## Large ribosomal subunit protein bL33 (rpmG), Escherichia coli [P0A7N9]

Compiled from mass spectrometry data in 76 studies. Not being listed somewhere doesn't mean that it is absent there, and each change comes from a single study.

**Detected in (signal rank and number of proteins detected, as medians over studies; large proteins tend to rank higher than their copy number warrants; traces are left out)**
cultured cells (Escherichia coli with Escherichia phage hildybeyeler) [#70 of 2400 (1 study)]
cultured cells (Escherichia coli with Eggerthella lenta) [#140 of 1300 (1 study)]
cultured cells [#190 of 1700 (60 studies, middle half 92 to 370)]
cultured cells (Escherichia coli with Escherichia virus T7) [#250 of 2700 (1 study)]
biofilm [#260 of 2100 (2 studies, 140 to 370)]
adhered cells [#430 of 1000 (1 study)]
cultured cells (Escherichia coli with Piromyces finnis) [#790 of 1600 (1 study)]
SNU-C5 cells (Homo sapiens with Escherichia coli) [#4600 of 9100 (1 study)]

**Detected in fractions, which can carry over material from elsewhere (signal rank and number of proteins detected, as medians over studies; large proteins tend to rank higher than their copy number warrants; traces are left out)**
cultured cells, soluble high molecular weight fraction [#1 of 1800 (1 study)]
cultured cells, 50S ribosomal subunits [#1 of 560 (1 study)]
cultured cells, soluble fraction [#41 of 2100 (1 study)]
cultured cells, 50S ribosomal particles [#43 of 860 (1 study)]
cultured cells, protein aggregates [#76 of 2400 (1 study)]
cultured cells, ribosomes [#42 of 460 (2 studies, 34 to 50)]
cultured cells, 40S particles [#100 of 1000 (1 study)]
cultured cells, insoluble fraction [#220 of 2000 (2 studies, 120 to 320)]
cultured cells, 30S ribosomal particles [#170 of 1000 (1 study)]
cultured cells, 20S particles [#180 of 1100 (1 study)]
cultured cells, Tris-soluble fraction [#180 of 830 (1 study)]
cultured cells, membranes [#280 of 1300 (1 study)]

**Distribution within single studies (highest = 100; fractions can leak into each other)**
fractions of cultured cells: membrane vesicles, gradient fraction 8 100, membrane vesicles 98, membrane vesicles, gradient fraction 10 96, membrane vesicles, gradient fraction 11 89, down to membrane vesicles, gradient fraction 2 18
fractions of cultured cells: Tris-soluble fraction 100, Tris/Triton X-100-soluble fraction 40

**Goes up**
cultured Escherichia coli K-12 MG1655 cells grown in LB broth | lyophilized vs flash-frozen cell pellets before bead-beating | 3.1x (n=5)
human SNU-C5 colorectal cancer cells | EPEC-0 infection (2 h) vs uninfected | 16x (n=2)
human SNU-C5 colorectal cancer cells | EPEC-1 infection (2 h) vs uninfected | 85x (n=2)
human SNU-C5 colorectal cancer cells | EPEC-2 infection (2 h) vs uninfected | 61x (n=2)
human SNU-C5 colorectal cancer cells | EPEC-1 TirAA infection (2 h) vs uninfected | 100x (n=2)

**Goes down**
40S particles from sucrose gradients of Escherichia coli K-12 cells vs 50S ribosomal particles from sucrose gradients of Escherichia coli K-12 cells | 40S particles vs 50S particles, both in rneΔMTS strain | 5.5x (n=4)
OOPS interphase (protein-RNA adducts) from UV-cross-linked Escherichia coli K-12 DH5α cells grown in M9LB medium | early stationary phase vs exponential phase | 1.7x (n=3)
engineered formatotrophic Escherichia coli K4 strains carrying the mevalonate pathway plasmid | K4M* strain vs K4e parental strain, during mevalonate production | 1.7x (n=4)
engineered formatotrophic Escherichia coli K4 strains carrying the mevalonate pathway plasmid | evolved K4Me1 vs K4e parental strain, during mevalonate production | 2.8x (n=4)
engineered formatotrophic Escherichia coli K4 strains carrying the mevalonate pathway plasmid | evolved K4Me2 vs K4e parental strain, during mevalonate production | 2x (n=4)
engineered formatotrophic Escherichia coli K4 strains | K4M* strain vs K4e parental strain | 2.2x (n=3)
Escherichia coli BW25113 cells grown in Mueller Hinton broth, stationary phase | tolC ybjP double deletion vs wild type, stationary phase | 2.6x (n=3)
soluble fraction of E. coli delta metC cells grown in minimal medium to stationary phase | Resc4 expression vs natural metC expression | 2.2x (n=3)

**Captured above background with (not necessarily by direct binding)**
pull-downs from Escherichia coli MG1655 lysate with immobilized DXPS-ABP 1 adducts | DXPS-ABP 1 adduct pull-down vs biotin control | 2.9x (n=3, technical repeats)